Proteins co-purifying with endogenously FLAG-tagged Zbtb2 from mouse E14 embryonic stem cell nuclei

Zbtb2 is a transcription factor with a BTB/POZ domain and zinc fingers that influences how mouse embryonic stem cells leave pluripotency. A 3xFLAG tag was knocked into the endogenous Zbtb2 gene of E14 cells. The cells were moved from 2i-LIF to serum-LIF medium for 48 hours, and nuclear lysates were captured with anti-FLAG antibody. Untagged parental E14 cells processed the same way served as the background control.

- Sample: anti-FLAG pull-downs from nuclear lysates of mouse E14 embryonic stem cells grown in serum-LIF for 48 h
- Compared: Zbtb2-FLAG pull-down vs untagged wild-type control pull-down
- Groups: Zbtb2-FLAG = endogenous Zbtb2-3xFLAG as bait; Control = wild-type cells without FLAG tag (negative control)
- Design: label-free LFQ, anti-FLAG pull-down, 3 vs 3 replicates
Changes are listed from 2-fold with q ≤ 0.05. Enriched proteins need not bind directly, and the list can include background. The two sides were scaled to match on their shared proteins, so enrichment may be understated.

Of 247 proteins compared, 38 were enriched.

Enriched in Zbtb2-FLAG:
- Myo1c: 40×
- Mta2: 38×
- Flii: 27×
- Mbd3: 26×
- Hdac1: 12×
- Chd4: 11×
- Rbbp4: 6.2×
- Setx: 5.1×
- Smarcc1: 3.4×
- Myo1b: 3.2×
- Stk38: 2.8×
- Gtse1: 2.6×
- Calm3/Calm2/Calm1: 2.5×
- Kif20b: 2.4×
- Tmod3: 2.4×
- Bptf: 2.3×
- Myh9: 2.1×
- Rif1: 2.1×
- Coro1c: 2.1×
- Msh6: 2.1×
- Psrc1: 2×

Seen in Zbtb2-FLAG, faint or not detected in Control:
- Zbtb2: 3/3 replicates
- Zbtb25: 3/3 replicates
- Znf639: 3/3 replicates
- Mta3: 3/3 replicates
- Hcfc1: 3/3 replicates
- Ubn2: 3/3 replicates
- Hira: 3/3 replicates
- Gatad2b: 3/3 replicates
- Hdac2: 3/3 replicates
- Cabin1: 3/3 replicates
- Rbbp7: 3/3 replicates
- Cdk2ap1: 3/3 replicates
- Dpy30: 3/3 replicates
- Ogt: 3/3 replicates
- Sin3a: 3/3 replicates
- Basp1: 3/3 replicates
- Actl6a: 3/3 replicates

Most of the strongly enriched partners belong to the NuRD chromatin remodelling and deacetylase complex (Mta2, Mta3, Mbd3, Hdac1, Hdac2, Chd4, Rbbp4, Rbbp7, Gatad2b, Cdk2ap1) or to the HIRA histone H3.3 chaperone complex (Hira, Ubn2, Cabin1). The zinc finger proteins Zbtb25 and Znf639 also co-purify. Several actin-associated proteins, including Myo1c, Flii, Myo1b and Myh9, are also enriched, and proteins of this kind often bind nonspecifically in affinity purifications.